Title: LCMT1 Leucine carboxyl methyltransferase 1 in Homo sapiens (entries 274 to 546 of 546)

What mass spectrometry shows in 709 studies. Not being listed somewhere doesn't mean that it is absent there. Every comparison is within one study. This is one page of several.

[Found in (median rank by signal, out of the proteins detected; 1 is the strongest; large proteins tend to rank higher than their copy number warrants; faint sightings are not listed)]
- occipital cortex; #2300 of 3800 (1 study)
- mesenchymal stem cells; #3200 of 7200 (2 studies, 3100 to 3200)
- OCI-Ly1 cells; #3300 of 7900 (1 study)
- TEX cells; #3100 of 6800 (1 study)
- endothelial colony forming cells; #3400 of 8300 (1 study)
- A-498 cells; #3200 of 7400 (1 study)
- synovial fibroblasts; #2900 of 6000 (1 study)
- microglia; #3200 of 7200 (1 study)
- Hep3B2.1-7 cells; #3100 of 6600 (1 study)
- K562 cells; #3100 of 7000 (15 studies, middle half 3000 to 3400)
- DAOY cells; #2900 of 5900 (2 studies, 2700 to 3100)
- melanoma; #3300 of 7300 (3 studies, 1700 to 3500)
- blood neutrophils; #2400 of 4000 (6 studies, 1700 to 2800)
- HBEC3-KT cells; #2600 of 4600 (1 study)
- OVCAR-8 cells; #3000 of 6300 (2 studies, 2600 to 3500)
- HMC3 cells; #3400 of 8100 (2 studies, 2200 to 4700)
- synovial membrane; #3200 of 7000 (1 study)
- kidney; #2600 of 4500 (3 studies, 2200 to 3200)
- RKO cells; #3300 of 7100 (4 studies, 1300 to 4300)
- cardiac organoids; #2800 of 5200 (2 studies, 2500 to 3100)
- cultured adipocytes; #3000 of 6000 (1 study)
- NALM-6 cells; #3500 of 8100 (1 study)
- dermal fibroblasts; #3000 of 5800 (6 studies, 2700 to 4000)
- HCT116 cells; #3200 of 6700 (18 studies, middle half 3000 to 4000)
- HAP1 cells; #3300 of 7100 (10 studies, middle half 2700 to 3600)
- 22Rv1 cells; #3100 of 6300 (4 studies, 2400 to 3600)
- diffuse intrinsic pontine glioma cells; #2500 of 4100 (1 study)
- OKF6/TERT1 cells; #2600 of 4100 (1 study)
- SW1990 cells; #3300 of 7000 (1 study)
- SK-N-BE(2) cells; #3200 of 6600 (2 studies, 3100 to 3300)
- BJ-5ta cells; #3200 of 6400 (1 study)
- gingival fibroblasts (Homo sapiens with Human alphaherpesvirus 1); #2900 of 5200 (1 study)
- LX-2 cells; #3400 of 7300 (2 studies, 2300 to 4500)
- fibroblasts (Homo sapiens with human cytomegalovirus); #3300 of 6600 (1 study)
- U251 cells; #3300 of 6500 (2 studies, 2900 to 3600)
- U-937 cells; #3200 of 6400 (3 studies, 3000 to 4000)
- U1 cells (Homo sapiens with Human immunodeficiency virus 1); #3300 of 6400 (1 study)
- Panc-1 cells; #3300 of 6600 (5 studies, 2700 to 4000)
- Flp-In T-REx 293 cells; #3700 of 8300 (1 study)
- stem cell-derived cardiomyocyte aggregates; #2600 of 4000 (1 study)
- mobilized peripheral blood CD34+ cells; #3700 of 8300 (1 study)
- HEK293T cells (Homo sapiens with Severe acute respiratory syndrome coronavirus 2); #3000 of 5200 (1 study)
- MEG-01 cells; #3500 of 7300 (2 studies, 2900 to 4100)
- WM239A cells; #3500 of 7200 (1 study)
- A431/CCKBR cells; #2400 of 3500 (1 study)
- Caco-2 cells; #3100 of 5500 (2 studies, 2600 to 3500)
- naive T cells; #3000 of 5400 (1 study)
- A549-ACE2 cells (Homo sapiens with Severe acute respiratory syndrome coronavirus 2); #3100 of 5700 (3 studies, 1800 to 3700)
- bronchoalveolar lavage fluid; #2800 of 4600 (1 study)
- ARPE-19 cells; #3400 of 6600 (2 studies, 2800 to 3900)
- DLD-1 cells; #3900 of 8900 (3 studies, 3800 to 4100)
- monocyte-derived macrophages; #3200 of 5800 (3 studies, 3000 to 3200)
- umbilical vein endothelial cells; #3200 of 5900 (3 studies, 2200 to 3300)
- T-REx-293 cells; #3500 of 7100 (2 studies, 3400 to 3600)
- pancreatic stroma; #3000 of 5300 (1 study)
- MDA-MB-468 cells; #3900 of 8800 (2 studies, 3300 to 4500)
- naive pluripotent stem cells; #2700 of 4300 (1 study)
- monocyte-derived mature dendritic cells (Homo sapiens with Human alphaherpesvirus 2); #2600 of 3800 (1 study)
- leukemic stem/progenitor cells; #3700 of 7800 (1 study)
- pancreatic stellate cells; #2700 of 4200 (1 study)
- chronic lymphocytic leukemia cells; #2700 of 4000 (2 studies, 2400 to 3000)
- iPSC-derived macrophages; #3600 of 7200 (2 studies, 2200 to 4900)
- skin tumor; #3400 of 6500 (1 study)
- kidney tubulointerstitium; #3500 of 6800 (1 study)
- HFFF-TERT fibroblasts (Homo sapiens with Human betaherpesvirus 5); #3500 of 7000 (2 studies, 3300 to 3700)
- A549 cells; #3600 of 7300 (17 studies, middle half 3100 to 4000)
- fibroblasts (Homo sapiens with Murine respirovirus); #3600 of 7300 (1 study)
- Ewing sarcoma cells; #3600 of 7300 (1 study)
- MCF10A cells; #3600 of 7400 (3 studies, 3400 to 4300)
- ovarian carcinoma; #2800 of 4400 (1 study)
- liver metastasis; #3600 of 7000 (1 study)
- pancreas; #3400 of 6300 (2 studies, 2500 to 4300)
- A549-ACE2 cells; #3200 of 5700 (3 studies, 2000 to 3900)
- CHME3 cells; #2600 of 3800 (1 study)
- lung tumor; #3500 of 6800 (2 studies, 2700 to 4300)
- Panc 10.05 cells; #3200 of 5500 (1 study)
- NCI-H1568 cells; #3600 of 7200 (1 study)
- U2OS cells; #3600 of 7000 (10 studies, middle half 2800 to 4200)
- A549 cells (Homo sapiens with Simian adenovirus Y25 with Severe acute respiratory syndrome coronavirus 2); #3500 of 6400 (1 study)
- SK-N-BE(2) cells (Homo sapiens with Human alphaherpesvirus 3); #3200 of 5600 (1 study)
- colorectal cancer organoids; #3400 of 6300 (2 studies, 3300 to 3600)
- lentoid bodies; #4000 of 8700 (1 study)
- HLE-B3 cells; #3000 of 4600 (1 study)
- HaCaT cells; #4000 of 8400 (3 studies, 1900 to 4200)
- breast; #3500 of 6600 (2 studies, 3500 to 3600)
- prostate cancer cells; #4000 of 8400 (2 studies, 3100 to 4900)
- T-ALL cells; #3800 of 7500 (1 study)
- Kasumi-1 cells; #2900 of 4300 (2 studies, 2800 to 3000)
- colon organoids; #3800 of 7500 (1 study)
- jejunal enterocytes; #3400 of 6200 (1 study)
- fibroblasts; #3400 of 6000 (2 studies, 3100 to 3700)
- pancreatic cancer cells; #3700 of 7000 (2 studies, 3400 to 4000)
- RC-K8 cells; #3900 of 7800 (1 study)
- astrocytes; #3100 of 4800 (2 studies, 2400 to 3700)
- SaOS-2 cells; #3700 of 7000 (1 study)
- dermal microvascular endothelial cells; #3600 of 6700 (2 studies, 3400 to 3900)
- HepAD38 cells; #3000 of 4400 (1 study)
- AML cells; #3400 of 5700 (2 studies, 3000 to 3700)
- MD55A3 cells; #3900 of 7700 (1 study)
- A549 cells (Homo sapiens with Influenza A virus); #3800 of 7300 (2 studies)
- kidney cortex; #3500 of 6200 (1 study)
- HK-2 cells (Homo sapiens with Severe acute respiratory syndrome coronavirus 2); #3000 of 4300 (1 study)
- pericytes (Homo sapiens with Human immunodeficiency virus 1 with Severe acute respiratory syndrome coronavirus 2); #3600 of 6500 (1 study)
- RPMI-8226 cells; #3500 of 6200 (2 studies, 3400 to 3700)
- KM12L4a cells; #3400 of 5600 (1 study)
- Ewing sarcoma xenograft tumors (Homo sapiens with Mus musculus); #3400 of 5600 (1 study)
- BT-549 cells; #3800 of 7000 (3 studies, 3000 to 3800)
- colon goblet cells; #3700 of 6800 (1 study)
- mesangial cells; #3800 of 6800 (1 study)
- pericytes; #3700 of 6500 (1 study)
- UT-7 cells; #3500 of 5900 (1 study)
- JJN-3 cells; #4200 of 8400 (1 study)
- LS174T cells; #3500 of 6000 (1 study)
- coronary artery endothelial cells; #3200 of 4800 (1 study)
- memory T cells; #3400 of 5500 (1 study)
- TT cells; #4100 of 8100 (1 study)
- OE33 cells; #3100 of 4600 (2 studies, 2500 to 3700)
- HT-1080 cells; #4200 of 8500 (2 studies, 3900 to 4600)
- transplanted colon organoids; #3800 of 6700 (1 study)
- liver; #3700 of 6500 (4 studies, 3500 to 4200)
- gastric cancer cell lines; #4000 of 7500 (1 study)
- Huh7 cells (Homo sapiens with SARS coronavirus); #3700 of 6500 (1 study)
- pericytes (Homo sapiens with Severe acute respiratory syndrome coronavirus 2); #3700 of 6500 (1 study)
- liver spheroids; #3600 of 5900 (1 study)
- CD34+ hematopoietic stem/progenitor cells; #3900 of 7000 (1 study)
- Huh7 cells; #4000 of 7400 (7 studies, 2800 to 4800)
- AGS cells; #3800 of 6500 (2 studies, 3600 to 4100)
- dermal lymphatic endothelial cells; #3200 of 4600 (1 study)
- AsPC-1 cells; #3900 of 6700 (1 study)
- COR-L24 cells; #4400 of 8500 (1 study)
- MDA-MB-231 cells; #3900 of 6800 (10 studies, middle half 2900 to 4200)
- HPAC cells; #3700 of 6100 (1 study)
- LM2 cells; #4100 of 7400 (1 study)
- HEL cells; #3600 of 5500 (1 study)
- thoracic aorta; #4000 of 6800 (1 study)
- keratinocytes; #3400 of 4900 (1 study)
- DU145 cells; #3800 of 6200 (2 studies, 3500 to 4100)
- TIG-3 cells; #4000 of 6700 (1 study)
- NCI-H929 cells; #4500 of 8500 (1 study)
- A549 cells (Homo sapiens with Severe acute respiratory syndrome coronavirus 2); #3800 of 6000 (2 studies, 2900 to 4700)
- hTERT RPE-1 cells; #4300 of 7800 (2 studies, 4300 to 4400)
- ovarian clear cell carcinoma cells; #3800 of 6100 (1 study)
- astrocytes (Homo sapiens with Severe acute respiratory syndrome coronavirus 2); #3700 of 5600 (1 study)
- THP-1 macrophages; #3900 of 6300 (2 studies, 3300 to 4500)
- D283 Med cells; #4800 of 9600 (1 study)
- brain microvascular endothelial cells; #3600 of 5300 (3 studies, 3200 to 5100)
- AMO-1 cells; #3600 of 5300 (1 study)
- intestinal organoid monolayers (Homo sapiens with microbial community); #3900 of 6300 (1 study)
- MV4-11 cells; #4300 of 7400 (3 studies, 2900 to 4600)
- SET-2 cells; #3800 of 5900 (1 study)
- Ramos cells; #4100 of 6600 (3 studies, 2700 to 4400)
- jejunal enteroids; #4100 of 6700 (1 study)
- lung adenocarcinoma cells; #4200 of 7100 (2 studies, 3700 to 4700)
- LM3 cells; #3600 of 5300 (1 study)
- CD8+ CAR-T cells; #4000 of 6400 (1 study)
- THP-1 cells; #4000 of 6300 (4 studies, 2400 to 4200)
- ME-1 cells; #3900 of 5800 (1 study)
- astrocytes (Homo sapiens with Human immunodeficiency virus 1 with Severe acute respiratory syndrome coronavirus 2); #3800 of 5600 (1 study)
- HT-29 cells; #4700 of 8300 (4 studies, 3400 to 5200)
- KG-1 cells; #4000 of 6000 (1 study)
- cultured cancer cells; #4700 of 8300 (1 study)
- PLB-985 cells; #4000 of 5900 (1 study)
- HCCLM3 cells; #4000 of 5800 (1 study)
- EOL-1 cells; #4000 of 5900 (1 study)
- QBI-293 cells; #4400 of 7000 (1 study)
- proximal tubular epithelial cells; #4200 of 6400 (1 study)
- metastatic pancreatic ductal adenocarcinoma tumor; #4400 of 7000 (1 study)
- NB4 cells; #4100 of 6000 (1 study)
- urothelial cells (Homo sapiens with BK polyomavirus); #4600 of 7500 (1 study)
- renal proximal tubular epithelial cells; #4700 of 7500 (1 study)
- SKOV3-IP1 cells; #4300 of 6300 (1 study)
- urothelial cells; #4700 of 7500 (1 study)
- MelJuSo cells; #4400 of 6700 (1 study)
- valve interstitial cells; #4700 of 7600 (1 study)
- jejunal mucosa; #4400 of 6400 (1 study)
- OV231 cells; #4600 of 7200 (1 study)
- renal proximal tubular epithelial cells (Homo sapiens with BK polyomavirus); #4700 of 7500 (1 study)
- K029A cells; #4500 of 6600 (1 study)
- enteroids; #4400 of 6300 (1 study)
- THP-1 macrophages (Homo sapiens with Vaccinia virus); #4700 of 7200 (1 study)
- MIA PaCa-2 cells; #4600 of 6900 (4 studies, 4000 to 5500)
- Huh7 cells (Homo sapiens with MERS coronavirus); #4700 of 6900 (1 study)
- articular chondrocytes; #5000 of 7200 (1 study)

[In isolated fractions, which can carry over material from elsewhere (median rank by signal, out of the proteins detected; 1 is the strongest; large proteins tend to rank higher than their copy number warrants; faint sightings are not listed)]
- HEK293F cells, cytosol; #840 of 2900 (1 study)
- iPSC-derived cortical neurons, insoluble fraction; #890 of 3200 (1 study)
- Jurkat cells, extracellular vesicles; #990 of 3600 (1 study)
- angular gyrus, sarkosyl-insoluble fraction; #1100 of 4000 (1 study)
- spinal cord, synaptoneurosomes; #1400 of 5500 (1 study)
- fibroblasts, cytosol (Homo sapiens with Murine respirovirus); #1500 of 5900 (1 study)
- fibroblasts, cytosol; #1600 of 6100 (1 study)
- engineered vascular tissue, soluble extract; #2400 of 8100 (1 study)

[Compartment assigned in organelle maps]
- cytosol; U2OS cells, Flp-In 293 cells, HEK293 cells, SGBS adipocytes, iPSC-CMs, CFBE41o- cells

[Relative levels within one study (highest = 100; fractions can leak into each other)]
- HCC1419 cells 100, T47D cells 94, HCC38 cells 76, MCF7 cells 74, down to CAL-51 cells 52
- SUM185PE cells 100, HCC1937 cells 54, HCC1599 cells 49, MDA-MB-231 cells 48, down to BT-549 cells 40
- induced pluripotent stem cells 100, RKO cells 64, HT-29 cells 45
- SK-MEL-1 cells 100, A375 cells 81, SK-MEL-3 cells 75, G-361 cells 73, down to RPMI-7951 cells 39
- MOLT-13 cells 100, HPB-ALL cells 95, PEER cells 93, BE-13 cells 90, down to ALL-PO cells 41
- TT cells 100, COR-L24 cells 97, KYSE-270 cells 30, SU.86.86 cells 22
- HepG2 cells 100, PLC/PRF/5 cells 95, SNU-182 cells 88, HLE cells 84, down to Huh7 cells 41
- SK-MEL-2 cells 100, MCF7 cells 88, Jurkat cells 85, K562 cells 62, down to BLM cells 35
- SW1990 cells 100, Panc 10.05 cells 97, PANC-1 cells 91, HPAC cells 73, down to MIA PaCa-2 cells 51
- HepG2 cells 100, PLC/PRF/5 cells 94, SNU-182 cells 88, HLE cells 84, down to Huh7 cells 41
- fractions of neural stem cells: cytosol 100, whole 87, nucleus 24
- NOMO-1 cells 100, K562 cells 68, MOLM-16 cells 44

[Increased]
- adrenal gland tissue from children | adrenocortical tumour vs normal adrenal tissue | 1.8× (n=32)
- surgically resected breast tissue from patients with triple-negative breast cancer | triple-negative breast tumor vs matched adjacent non-tumor tissue | 1.7× (n=9)
- human Calu-3 cells | SARS-CoV-2 infection (24 h) vs mock | 1.5× (n=3)
- human cerebral organoids derived from stem cells | day 70 vs day 0 of differentiation | 1.7× (n=4)
- human cerebral organoids derived from stem cells | day 120 vs day 0 of differentiation | 1.7× (n=4)
- 10-week cortical organoids differentiated from human induced pluripotent stem cells vs human induced pluripotent stem cells (UCLiOO017-A-1 line) | cortical organoids (IDMA medium) vs undifferentiated iPSCs | 2.8× (n=3)
- 10-week cortical organoids differentiated from human induced pluripotent stem cells vs human induced pluripotent stem cells (UCLiOO017-A-1 line) | cortical organoids (BrainPhys medium) vs undifferentiated iPSCs | 2.3× (n=3)
- human hiPSC-derived Ngn2-induced neurons vs human hiPSCs | Ngn2-induced neurons (18 days) vs hiPSCs | 2.6× (n=2)
- day-12 induced neurons derived from human H9 embryonic stem cells | FAM134A/B/C, TEX264 and CCPG1 quintuple knockout vs wild type | 1.4× (n=3)
- human iPSC-derived NGN2-induced glial-free excitatory neurons (igNeurons) differentiated from iPSCs | 9 days of differentiation vs undifferentiated iPSCs | 1.5× (n=3)
- human iPSC-derived NGN2-induced glial-free excitatory neurons (igNeurons) differentiated from iPSCs | day 40 neurons vs undifferentiated iPSCs | 1.6× (n=3)
- human iPSC-derived cells carrying doxycycline-inducible NGN2, cultured feeder-free | day 7 of neuronal induction vs undifferentiated iPSCs | 1.6× (n=3)
- human iPSC-derived cells carrying doxycycline-inducible NGN2, cultured feeder-free | day 14 of neuronal induction vs undifferentiated iPSCs | 1.6× (n=3)
- human induced pluripotent stem cells 201B7 vs human dermal fibroblasts HDF1388 in culture | iPSC 201B7 vs parental dermal fibroblasts | 1.5× (n=3)
- human KOLF2.1J iPSCs differentiated into neurons in culture | day 14 of neuronal differentiation vs undifferentiated iPSCs | 1.8× (n=5)
- human KOLF2.1J iPSCs differentiated into neurons in culture | day 21 of neuronal differentiation vs undifferentiated iPSCs | 1.9× (n=5)
- human KOLF2.1J iPSCs differentiated into neurons in culture | day 28 of neuronal differentiation vs undifferentiated iPSCs | 2.2× (n=5)
- liver tissue from patients with hepatocellular carcinoma | hepatocellular carcinoma tumor vs adjacent non-tumor tissue | 1.8× (n=124)
- formalin-fixed paraffin-embedded liver tissue from patients with hepatocellular carcinoma | lymphocyte-rich hepatocellular carcinoma vs adjacent normal tissue | 1.6× (n=13)
- human LUHMES cells differentiated towards neurons in culture | day 15 of differentiation vs day 0, wild type | 2.7× (n=3)
- mitochondria isolated from human MCF-7 cells | hypoxia (1% O2) vs normoxia | 7.1×
- human OMM2.5 uveal melanoma cells expressing Cas9 with a doxycycline-inducible CDS2 sgRNA | doxycycline-induced CDS2 knockout vs DMSO vehicle | 1.5× (n=3)
- human PANC-1 pancreatic cancer cells | RMC-7977 (168 h) vs DMSO | 1.7× (n=3)
- human PaTu-8902 pancreatic cancer cells | 5 uM brequinar (7 days) vs DMSO | 1.5× (n=3)
- human ReNcell neural stem cells differentiated into neurons | day 8 vs day 0 of neuronal induction, 2D culture | 1.5× (n=2)
- human ReNcell neural stem cells differentiated into neurons | day 18 vs day 0 of neuronal induction, 2D culture | 1.6× (n=2)
- human SH-SY5Y neuroblastoma cells | differentiated vs undifferentiated, wild type | 1.9× (n=3)
- human SH-SY5Y neuroblastoma cells | differentiation for 10 days vs undifferentiated, wild type | 1.7× (n=3)
- post-mortem middle temporal lobe grey matter from human donors | early-onset Alzheimer's disease vs age-matched cognitively unimpaired younger controls | 1.8× (n=11)
- PMA-differentiated human THP-1 macrophages vs human THP-1 cells | PMA-differentiated M0 macrophages vs undifferentiated THP-1 monocytes | 1.6× (n=3)
- tissue-engineered human veins | reconditioning with whole blood vs decellularized | 1.5× (n=15)
- human WERI-RB1 retinoblastoma cells | etoposide-resistant WERI-ETOR vs parental WERI-RB1 | 2.1× (n=5)

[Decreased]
- human A549 cells | NS1 G184R vs NS1 G184 virus (dsRNA-binding mutant, F103/M106 background) | 1.8× (n=6)
- human A549 lung carcinoma cells | PRDX6 knockdown vs control siRNA | quantified only in Control (n=3)
- human A549-ACE2 cells | tubercidin vs DMSO, SARS-CoV-2 infected | quantified only in SARS-CoV-2 DMSO (n=4)
- human acute myeloid leukaemia cells | TGS1 knockdown vs control shRNA | 1.6× (n=3)
- human bone marrow-derived mesenchymal stromal cells expanded in culture | adipogenic differentiation (14 days) vs undifferentiated | quantified only in MSC (n=5)
- human induced pluripotent stem cells undergoing hepatogenic differentiation | day 12 of hepatogenic differentiation vs day 0 undifferentiated | 2.1× (n=4)
- human induced pluripotent stem cells undergoing hepatogenic differentiation | day 12 of HC3X differentiation vs day 0 undifferentiated | 2.3× (n=4)
- human HFFF-TERT fibroblasts | MG132 (from 2 h after infection) vs no MG132, in vaccinia virus infection at 12 h | 1.5× (n=3)
- induced hepatocytes differentiated from human iPSCs in culture vs human induced pluripotent stem cells | induced hepatocytes vs iPSCs, both control | 2.1× (n=5)
- human induced pluripotent stem cells differentiated into keratinocytes in culture | passage 0 vs day 17 of differentiation | 1.6× (n=5)
- human Ff-I01 iPSCs differentiated into hepatocyte-like cells in 2D culture | day 7 of differentiation vs day 0 iPSCs | 1.6× (n=3)
- human Ff-I01 iPSCs differentiated into hepatocyte-like cells in 2D culture | day 9 of differentiation vs day 0 iPSCs | 1.5× (n=3)
- human Ff-I01 iPSCs differentiated into hepatocyte-like cells in 2D culture | day 11 of differentiation vs day 0 iPSCs | 2× (n=3)
- human Ff-I01 iPSCs differentiated into hepatocyte-like cells in 2D culture | day 13 of differentiation vs day 0 iPSCs | 2× (n=3); this study has 2 more such comparisons
- human LX2 hepatic stellate cells | A-83-01 vs no inhibitor, both with TGFb | 1.6× (n=3)
- formalin-fixed paraffin-embedded pancreas tissue from people | acinar cell carcinoma vs normal | 2.4× (n=9)

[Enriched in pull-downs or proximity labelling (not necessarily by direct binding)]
- streptavidin pull-downs from human cells with doxycycline-induced NRAS Q61R expression after 14 days of senescence induction | 673A-MA probe pull-down vs DMSO no-probe control | 7.3× (n=4)

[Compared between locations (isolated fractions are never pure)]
- extracellular vesicles isolated by density gradient from postmortem brain tissue of individuals with Alzheimer's disease | density fraction 8 vs fraction 1 | 2.9× lower (n=5)
- Homo sapiens CD4+ T cells | nucleus vs cytosol, resting cells | 4.2× lower (n=3)
- Homo sapiens CD4+ T cells | membrane/organelle fraction vs cytosol, resting cells | 3× lower (n=3)
- cortical brain tissue of healthy adult humans | isolated cerebral vessels vs bulk cortical tissue | 7.7× lower (n=4)
- Homo sapiens | fibroblasts vs iPSCs | 1.5× lower (n=3)
- Homo sapiens | foreskin fibroblasts vs H9 embryonic stem cells | 1.5× lower (n=3)
- Homo sapiens | foreskin fibroblasts vs HS980 embryonic stem cells | 1.3× lower (n=3)
- Homo sapiens HEK293F cells | nuclear fraction vs cytoplasmic fraction | quantified only in cytoplasm input (n=4)
- human HEK293T cells expressing cleavable epitope-tagged SEC61b | microsomes vs cell lysate | 1.7× lower (n=3)
- Homo sapiens | HepG2 cells vs PH5CH hepatocytes | 1.6× higher (n=3)
- Homo sapiens | HT-29 cells vs iPSCs | 2.2× lower (n=3)
- Homo sapiens | hiPS cells vs HEK293 cells, both carrying inducible KRAB-dCas9 | 2.1× higher (n=3)
- Homo sapiens iPSC-derived cortical neurons | neurites vs somata, wild-type ZNF804A | 2× higher (n=5)
- human neural stem cells | nucleus vs whole cell input | 3.5× lower (n=4)
- human neural stem cells | nucleus vs cytosol | 4.2× lower (n=4)
- Homo sapiens | hSYN1::dTomato+ neurons vs SOX2::EGFP+ progenitors at day 40 | 1.5× higher (n=3)
- Homo sapiens | hSYN1::dTomato+ neurons vs SOX2::EGFP+ progenitors at day 60 | 1.3× higher (n=3)
- Homo sapiens | hSYN1::dTomato+ neurons vs SOX2::EGFP+ progenitors at day 90 | 1.3× higher (n=3)
- Homo sapiens | hSYN1::dTomato+ neurons vs SOX2::EGFP+ progenitors at day 120 | 1.3× higher (n=3)
- Homo sapiens | RKO cells vs iPSCs | 1.5× lower (n=3)